SAUSA300_0591 – Acetyltransferase, GNAT family, Staphylococcus aureus

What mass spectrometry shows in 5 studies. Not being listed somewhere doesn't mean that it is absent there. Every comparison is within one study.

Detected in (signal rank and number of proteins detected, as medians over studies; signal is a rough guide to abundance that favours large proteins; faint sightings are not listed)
* cultured cells [#840 of 1500 (5 studies, 630 to 840)]

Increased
* Staphylococcus aureus USA300 LAC wild-type cells grown in TSB; 500 µM 2,2-dipyridyl (6 h) vs untreated: 1.6x (n=3)

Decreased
* cells of Staphylococcus aureus USA300 LAC grown in TSB; 16 h vs 3 h of growth: 1.6x (n=4)
* secreted proteins from Staphylococcus aureus USA300 LAC cultures grown in TSB; 6 h vs 3 h of growth: quantified only in 3 h (n=4)
* secreted proteins from Staphylococcus aureus USA300 LAC cultures grown in TSB; 16 h vs 3 h of growth: quantified only in 3 h (n=4)
* Staphylococcus aureus USA300 JE2 cultures in BHI broth; cefazolin (16 µg/mL) vs untreated: 1.9x (n=3)

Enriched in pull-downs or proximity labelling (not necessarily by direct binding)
* Staphylococcus aureus USA300 Lac (JE2) cells, UV-irradiated, biotin-clicked and streptavidin-enriched; 3 µM L15 probe vs DMSO: 4.8x (n=4)
* Staphylococcus aureus USA300 Lac (JE2) cells, UV-irradiated, biotin-clicked and streptavidin-enriched; 6 µM L15 probe vs DMSO: 6.9x (n=4)